## Protein content of human iPSC-derived midbrain organoids (rows 1–246 of 2463)

Midbrain organoids were grown from induced pluripotent stem cells of healthy individuals and cultured for about two months. They were then kept for a week in unlabelled SILAC medium, and whole organoids were lysed for shotgun proteomics. These unlabelled organoids were the starting point of a time course in which a heavy leucine label was later added to measure protein half-lives.

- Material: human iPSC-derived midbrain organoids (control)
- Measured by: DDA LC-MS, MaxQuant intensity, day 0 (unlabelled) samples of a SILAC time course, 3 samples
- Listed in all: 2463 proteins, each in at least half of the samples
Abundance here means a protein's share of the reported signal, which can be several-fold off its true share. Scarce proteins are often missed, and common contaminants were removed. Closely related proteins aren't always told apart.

| rank | symbol | description | share (ppm) |
| --- | --- | --- | --- |
| 1 | TUBA1A/TUBA3D/TUBA3C/… | Tubulin alpha-1A chain | 120000 |
| 2 | ACTG1/ACTB | Actin, cytoplasmic 2 | 100000 |
| 3 | TUBB2B | Tubulin beta-2B chain | 72000 |
| 4 | TUBB | Tubulin beta chain | 17000 |
| 5 | DPYSL2 | Dihydropyrimidinase-related protein 2 | 15000 |
| 6 | HSP90AA1 | Heat shock protein HSP 90-alpha | 15000 |
| 7 | TUBB3 | Tubulin beta-3 chain | 14000 |
| 8 | CRMP1 | Dihydropyrimidinase-related protein 1 | 14000 |
| 9 | DPYSL3 | Dihydropyrimidinase-related protein 3 | 12000 |
| 10 | MAP1B | Microtubule-associated protein 1B | 11000 |
| 11 | BASP1 | Brain acid soluble protein 1 | 9500 |
| 12 | HSPA8 | Heat shock cognate 71 kDa protein | 9400 |
| 13 | ENO1 | Alpha-enolase | 8700 |
| 14 | YWHAZ | 14-3-3 protein zeta/delta | 8500 |
| 15 | VIM | Vimentin | 8300 |
| 16 | GAPDH | Glyceraldehyde-3-phosphate dehydrogenase | 8000 |
| 17 | INA | Alpha-internexin | 6600 |
| 18 | YWHAE | 14-3-3 protein epsilon | 6600 |
| 19 | GAP43 | Neuromodulin | 6600 |
| 20 | CKB | Creatine kinase B-type | 6500 |
| 21 | ATP5F1B | ATP synthase F(1) complex subunit beta, mitochondrial | 5600 |
| 22 | DPYSL5 | Dihydropyrimidinase-related protein 5 | 5400 |
| 23 | PKM | Pyruvate kinase PKM | 5300 |
| 24 | EEF1A1/EEF1A1P5 | Elongation factor 1-alpha 1 | 5100 |
| 25 | CLTC | Clathrin heavy chain 1 | 5000 |
| 26 | HSPA5 | Endoplasmic reticulum chaperone BiP | 4800 |
| 27 | SPTAN1 | Spectrin alpha chain, non-erythrocytic 1 | 4800 |
| 28 | ATP5F1A | ATP synthase F(1) complex subunit alpha, mitochondrial | 4700 |
| 29 | HNRNPA1/HNRNPA1L2 | Heterogeneous nuclear ribonucleoprotein A1 | 4700 |
| 30 | NCAM1 | Neural cell adhesion molecule 1 | 4200 |
| 31 | UBA1 | Ubiquitin-like modifier-activating enzyme 1 | 4200 |
| 32 | LDHB | L-lactate dehydrogenase B chain | 4100 |
| 33 | HNRNPA2B1 | Heterogeneous nuclear ribonucleoproteins A2/B1 | 4000 |
| 34 | ACTC1/ACTG2/ACTA2 | Actin, alpha cardiac muscle 1 | 3900 |
| 35 | DYNC1H1 | Cytoplasmic dynein 1 heavy chain 1 | 3900 |
| 36 | HSP90B1 | Endoplasmin | 3800 |
| 37 | ALDOA | Fructose-bisphosphate aldolase A | 3700 |
| 38 | HSPD1 | 60 kDa heat shock protein, mitochondrial | 3700 |
| 39 | UBA52/RPS27A/UBB/… | Ubiquitin-ribosomal protein eL40 fusion protein | 3600 |
| 40 | HNRNPK | Heterogeneous nuclear ribonucleoprotein K | 3600 |
| 41 | ENO2 | Gamma-enolase | 3300 |
| 42 | HSP90AB1/HSP90AB3P | Heat shock protein HSP 90-beta | 3300 |
| 43 | MARCKS | Myristoylated alanine-rich C-kinase substrate | 3300 |
| 44 | PGK1 | Phosphoglycerate kinase 1 | 3100 |
| 45 | YWHAQ | 14-3-3 protein theta | 3000 |
| 46 | LMNB1 | Lamin-B1 | 3000 |
| 47 | GDI2 | Rab GDP dissociation inhibitor beta | 2900 |
| 48 | CFL1 | Cofilin-1 | 2800 |
| 49 | MAP2 | Microtubule-associated protein 2 | 2700 |
| 50 | TPI1 | Triosephosphate isomerase | 2600 |
| 51 | GDI1 | Rab GDP dissociation inhibitor alpha | 2500 |
| 52 | SPTBN1 | Spectrin beta chain, non-erythrocytic 1 | 2500 |
| 53 | TUBB2A | Tubulin beta-2A chain | 2500 |
| 54 | FSCN1 | Fascin | 2400 |
| 55 | TKT | Transketolase | 2300 |
| 56 | HNRNPC | Heterogeneous nuclear ribonucleoproteins C1/C2 | 2300 |
| 57 | H2BC4/H2BC14/H2BC15/… | Histone H2B type 1-C/E/F/G/I | 2300 |
| 58 | NEFM | Neurofilament medium polypeptide | 2200 |
| 59 | FASN | Fatty acid synthase | 2200 |
| 60 | HNRNPA3 | Heterogeneous nuclear ribonucleoprotein A3 | 2200 |
| 61 | VCP | Transitional endoplasmic reticulum ATPase | 2200 |
| 62 | SALL2 | Sal-like protein 2 | 2200 |
| 63 | PDIA3 | Protein disulfide-isomerase A3 | 2100 |
| 64 | YWHAG | 14-3-3 protein gamma | 2100 |
| 65 | GNB1 | Guanine nucleotide-binding protein G(I)/G(S)/G(T) subunit beta-1 | 2100 |
| 66 | MYH10 | Myosin-10 | 2000 |
| 67 | NES | Nestin | 1900 |
| 68 | KIF5C | Kinesin heavy chain isoform 5C | 1900 |
| 69 | TUBB4B | Tubulin beta-4B chain | 1900 |
| 70 | DBN1 | Drebrin | 1800 |
| 71 | NCL | Nucleolin | 1800 |
| 72 | HNRNPH1 | Heterogeneous nuclear ribonucleoprotein H | 1700 |
| 73 | IDH1 | Isocitrate dehydrogenase [NADP] cytoplasmic | 1700 |
| 74 | MDH2 | Malate dehydrogenase, mitochondrial | 1700 |
| 75 | EEF2 | Elongation factor 2 | 1700 |
| 76 | DPYSL4 | Dihydropyrimidinase-related protein 4 | 1600 |
| 77 | GPI | Glucose-6-phosphate isomerase | 1600 |
| 78 | CLU | Clusterin | 1600 |
| 79 | HMGCS1 | Hydroxymethylglutaryl-CoA synthase, cytoplasmic | 1600 |
| 80 | PEBP1 | Phosphatidylethanolamine-binding protein 1 | 1600 |
| 81 | CCT2 | T-complex protein 1 subunit beta | 1600 |
| 82 | H2AC14/H2AC12/H2AJ/… | Histone H2A type 1-J | 1600 |
| 83 | GANAB | Neutral alpha-glucosidase AB | 1600 |
| 84 | ATP1A3 | Sodium/potassium-transporting ATPase subunit alpha-3 | 1600 |
| 85 | YBX1 | Y-box-binding protein 1 | 1500 |
| 86 | CAND1 | Cullin-associated NEDD8-dissociated protein 1 | 1500 |
| 87 | CALR | Calreticulin | 1500 |
| 88 | UCHL1 | Ubiquitin carboxyl-terminal hydrolase isozyme L1 | 1500 |
| 89 | CCT8 | T-complex protein 1 subunit theta | 1500 |
| 90 | SFPQ | Splicing factor, proline- and glutamine-rich | 1400 |
| 91 | HNRNPL | Heterogeneous nuclear ribonucleoprotein L | 1400 |
| 92 | MATR3 | Matrin-3 | 1400 |
| 93 | HNRNPD | Heterogeneous nuclear ribonucleoprotein D0 | 1300 |
| 94 | EIF4A1 | Eukaryotic initiation factor 4A-I | 1300 |
| 95 | RTN4 | Reticulon-4 | 1300 |
| 96 | PRDX2 | Peroxiredoxin-2 | 1300 |
| 97 | AP1G2 | AP-1 complex subunit gamma-like 2 | 1300 |
| 98 | MDH1 | Malate dehydrogenase, cytoplasmic | 1300 |
| 99 | CANX | Calnexin | 1300 |
| 100 | YWHAB | 14-3-3 protein beta/alpha | 1300 |
| 101 | CCT3 | T-complex protein 1 subunit gamma | 1200 |
| 102 | NPM1 | Nucleophosmin | 1200 |
| 103 | DDX17 | Probable ATP-dependent RNA helicase DDX17 | 1200 |
| 104 | PPIA | Peptidyl-prolyl cis-trans isomerase A | 1200 |
| 105 | GSTP1 | Glutathione S-transferase P | 1200 |
| 106 | TCP1 | T-complex protein 1 subunit alpha | 1200 |
| 107 | GNAO1 | Guanine nucleotide-binding protein G(o) subunit alpha | 1200 |
| 108 | XRCC6 | X-ray repair cross-complementing protein 6 | 1200 |
| 109 | PGD | 6-phosphogluconate dehydrogenase, decarboxylating | 1100 |
| 110 | CCT6A | T-complex protein 1 subunit zeta | 1100 |
| 111 | ALDOC | Fructose-bisphosphate aldolase C | 1100 |
| 112 | ILF2 | Interleukin enhancer-binding factor 2 | 1100 |
| 113 | XRCC5 | X-ray repair cross-complementing protein 5 | 1100 |
| 114 | HSPA4 | Heat shock 70 kDa protein 4 | 1100 |
| 115 | HNRNPU | Heterogeneous nuclear ribonucleoprotein U | 1100 |
| 116 | FABP7 | Fatty acid-binding protein, brain | 1100 |
| 117 | HSPA1B/HSPA1A | Heat shock 70 kDa protein 1B | 1100 |
| 118 | MARCKSL1 | MARCKS-related protein | 1100 |
| 119 | PSMD2 | 26S proteasome non-ATPase regulatory subunit 2 | 1100 |
| 120 | PPP2R1A | Serine/threonine-protein phosphatase 2A 65 kDa regulatory subunit A alpha isoform | 1000 |
| 121 | ATP6V1A | V-type proton ATPase catalytic subunit A | 1000 |
| 122 | GOT2 | Aspartate aminotransferase, mitochondrial | 1000 |
| 123 | DCTN1 | Dynactin subunit 1 | 1000 |
| 124 | STMN1 | Stathmin | 1000 |
| 125 | NOVA1 | RNA-binding protein Nova-1 | 990 |
| 126 | YWHAH | 14-3-3 protein eta | 990 |
| 127 | PDIA6 | Protein disulfide-isomerase A6 | 980 |
| 128 | AP2B1 | AP-2 complex subunit beta | 970 |
| 129 | ILF3 | Interleukin enhancer-binding factor 3 | 960 |
| 130 | NPEPPS | Puromycin-sensitive aminopeptidase | 960 |
| 131 | TUBB6 | Tubulin beta-6 chain | 960 |
| 132 | SEPTIN11 | Septin-11 | 930 |
| 133 | HYOU1 | Hypoxia up-regulated protein 1 | 930 |
| 134 | CCT4 | T-complex protein 1 subunit delta | 920 |
| 135 | H4C1 | Histone H4 | 900 |
| 136 | HNRNPM | Heterogeneous nuclear ribonucleoprotein M | 890 |
| 137 | EEF1G | Elongation factor 1-gamma | 890 |
| 138 | DCX | Neuronal migration protein doublecortin | 880 |
| 139 | TRIM28 | Transcription intermediary factor 1-beta | 880 |
| 140 | NID2 | Nidogen-2 | 880 |
| 141 | DCTN2 | Dynactin subunit 2 | 880 |
| 142 | RPSA | Small ribosomal subunit protein uS2 | 870 |
| 143 | LMNB2 | Lamin-B2 | 870 |
| 144 | P4HB | Protein disulfide-isomerase | 860 |
| 145 | SET/SETSIP | Protein SET | 860 |
| 146 | KLC1 | Kinesin light chain 1 | 850 |
| 147 | PAFAH1B1 | Platelet-activating factor acetylhydrolase IB subunit beta | 850 |
| 148 | KHSRP | Far upstream element-binding protein 2 | 840 |
| 149 | VDAC1 | Non-selective voltage-gated ion channel VDAC1 | 840 |
| 150 | ACO2 | Aconitate hydratase, mitochondrial | 830 |
| 151 | ACTN4 | Alpha-actinin-4 | 820 |
| 152 | WDR1 | WD repeat-containing protein 1 | 820 |
| 153 | DDX39B | Spliceosome RNA helicase DDX39B | 810 |
| 154 | STIP1 | Stress-induced-phosphoprotein 1 | 810 |
| 155 | DYNC1I2 | Cytoplasmic dynein 1 intermediate chain 2 | 800 |
| 156 | VDAC2 | Non-selective voltage-gated ion channel VDAC2 | 800 |
| 157 | HSPA9 | Stress-70 protein, mitochondrial | 800 |
| 158 | DCLK1 | Serine/threonine-protein kinase DCLK1 | 790 |
| 159 | DHX9 | ATP-dependent RNA helicase A | 790 |
| 160 | CCT5 | T-complex protein 1 subunit epsilon | 780 |
| 161 | RUFY3 | Protein RUFY3 | 780 |
| 162 | SEPTIN7 | Septin-7 | 780 |
| 163 | CRABP1 | Cellular retinoic acid-binding protein 1 | 760 |
| 164 | IGF2BP1 | Insulin-like growth factor 2 mRNA-binding protein 1 | 750 |
| 165 | MAPT | Microtubule-associated protein tau | 740 |
| 166 | PAFAH1B3 | Platelet-activating factor acetylhydrolase IB subunit alpha1 | 730 |
| 167 | ACTR1A | Alpha-centractin | 720 |
| 168 | MIDEAS | Mitotic deacetylase-associated SANT domain protein | 720 |
| 169 | CNTN1 | Contactin-1 | 720 |
| 170 | STXBP1 | Syntaxin-binding protein 1 | 710 |
| 171 | ST13/ST13P5/ST13P4 | Hsc70-interacting protein | 710 |
| 172 | TUFM | Elongation factor Tu, mitochondrial | 710 |
| 173 | RAN | GTP-binding nuclear protein Ran | 700 |
| 174 | GOT1 | Aspartate aminotransferase, cytoplasmic | 690 |
| 175 | ACOT7 | Cytosolic acyl coenzyme A thioester hydrolase | 690 |
| 176 | PGAM1 | Phosphoglycerate mutase 1 | 680 |
| 177 | PRKAR2A | cAMP-dependent protein kinase type II-alpha regulatory subunit | 680 |
| 178 | TUBB4A | Tubulin beta-4A chain | 670 |
| 179 | EEF1A2 | Elongation factor 1-alpha 2 | 670 |
| 180 | CCT7 | T-complex protein 1 subunit eta | 660 |
| 181 | NEFL | Neurofilament light polypeptide | 660 |
| 182 | USP5 | Ubiquitin carboxyl-terminal hydrolase 5 | 660 |
| 183 | DDAH2 | Putative hydrolase DDAH2 | 650 |
| 184 | RUVBL1 | RuvB-like 1 | 640 |
| 185 | AKAP9 | A-kinase anchor protein 9 | 630 |
| 186 | CAP1 | Adenylyl cyclase-associated protein 1 | 630 |
| 187 | HNRNPA0 | Heterogeneous nuclear ribonucleoprotein A0 | 620 |
| 188 | ADD1 | Alpha-adducin | 620 |
| 189 | GNAS | Guanine nucleotide-binding protein G(s) subunit alpha isoforms short | 620 |
| 190 | RBMX | RNA-binding motif protein, X chromosome | 610 |
| 191 | KPNB1 | Importin subunit beta-1 | 610 |
| 192 | ACAT2 | Acetyl-CoA acetyltransferase, cytosolic | 610 |
| 193 | PABPC1 | Polyadenylate-binding protein 1 | 600 |
| 194 | NONO | Non-POU domain-containing octamer-binding protein | 580 |
| 195 | SRSF7 | Serine/arginine-rich splicing factor 7 | 580 |
| 196 | CAPZA1 | F-actin-capping protein subunit alpha-1 | 580 |
| 197 | HNRNPH3 | Heterogeneous nuclear ribonucleoprotein H3 | 570 |
| 198 | CTNNA2 | Catenin alpha-2 | 570 |
| 199 | PRKAR2B | cAMP-dependent protein kinase type II-beta regulatory subunit | 560 |
| 200 | VAT1 | Synaptic vesicle membrane protein VAT-1 homolog | 560 |
| 201 | NSF | Vesicle-fusing ATPase | 560 |
| 202 | HK1 | Hexokinase-1 | 550 |
| 203 | HSPH1 | Heat shock protein 105 kDa | 550 |
| 204 | ARHGDIA | Rho GDP-dissociation inhibitor 1 | 550 |
| 205 | MAPRE1 | Microtubule-associated protein RP/EB family member 1 | 550 |
| 206 | CKAP4 | Cytoskeleton-associated protein 4 | 550 |
| 207 | AHCY | Adenosylhomocysteinase | 540 |
| 208 | SYNCRIP | Heterogeneous nuclear ribonucleoprotein Q | 530 |
| 209 | NSFL1C | NSFL1 cofactor p47 | 530 |
| 210 | FKBP4 | Peptidyl-prolyl cis-trans isomerase FKBP4 | 530 |
| 211 | FLNA | Filamin-A | 520 |
| 212 | RCN2 | Reticulocalbin-2 | 510 |
| 213 | PRKCSH | Glucosidase 2 subunit beta | 510 |
| 214 | L1CAM | Neural cell adhesion molecule L1 | 510 |
| 215 | UQCRC2 | Cytochrome b-c1 complex subunit 2, mitochondrial | 510 |
| 216 | PTBP2 | Polypyrimidine tract-binding protein 2 | 510 |
| 217 | RAB6A | Ras-related protein Rab-6A | 500 |
| 218 | SF3B3 | Splicing factor 3B subunit 3 | 500 |
| 219 | PHB2 | Prohibitin-2 | 500 |
| 220 | UGGT1 | UDP-glucose:glycoprotein glucosyltransferase 1 | 500 |
| 221 | PAK2 | Serine/threonine-protein kinase PAK 2 | 490 |
| 222 | PDIA4 | Protein disulfide-isomerase A4 | 490 |
| 223 | FH | Fumarate hydratase, mitochondrial | 490 |
| 224 | NAP1L4 | Nucleosome assembly protein 1-like 4 | 490 |
| 225 | CALM3/CALM2/CALM1 | Calmodulin-3 | 490 |
| 226 | IDH2 | Isocitrate dehydrogenase [NADP], mitochondrial | 490 |
| 227 | PHB1 | Prohibitin 1 | 480 |
| 228 | OGA | Protein O-GlcNAcase | 480 |
| 229 | PSMD1 | 26S proteasome non-ATPase regulatory subunit 1 | 480 |
| 230 | RCN1 | Reticulocalbin-1 | 470 |
| 231 | HMGB1 | High mobility group protein B1 | 470 |
| 232 | VAT1L | Synaptic vesicle membrane protein VAT-1 homolog-like | 470 |
| 233 | PAICS | Bifunctional phosphoribosylaminoimidazole carboxylase/phosphoribosylaminoimidazole succinocarboxamide synthetase | 470 |
| 234 | FUBP1 | Far upstream element-binding protein 1 | 470 |
| 235 | PSMA7 | Proteasome subunit alpha type-7 | 470 |
| 236 | RACK1 | Small ribosomal subunit protein RACK1 | 470 |
| 237 | IPO5 | Importin-5 | 470 |
| 238 | FDPS | Farnesyl pyrophosphate synthase | 460 |
| 239 | PYGB | Glycogen phosphorylase, brain form | 460 |
| 240 | AKR1B1 | Aldo-keto reductase family 1 member B1 | 460 |
| 241 | ARF1/ARF3 | ADP-ribosylation factor 1 | 460 |
| 242 | PSMD3 | 26S proteasome non-ATPase regulatory subunit 3 | 460 |
| 243 | SARS1 | Serine--tRNA ligase, cytoplasmic | 450 |
| 244 | ATP6V1B2 | V-type proton ATPase subunit B, brain isoform | 450 |
| 245 | ANK2 | Ankyrin-2 | 450 |
| 246 | RBBP4 | Histone-binding protein RBBP4 | 440 |

Tubulins, actin and the collapsin response mediator proteins (DPYSL2, CRMP1, DPYSL3, DPYSL5) lead the list, alongside neuronal markers such as TUBB3, MAP1B, GAP43, alpha-internexin, BASP1 and gamma-enolase, which fits young, process-extending neurons. Vimentin also ranks high, consistent with progenitors or glia within the organoids. Values are each protein's share of total intensity, not absolute amounts. The three replicates are separate organoids, not necessarily from separate donors.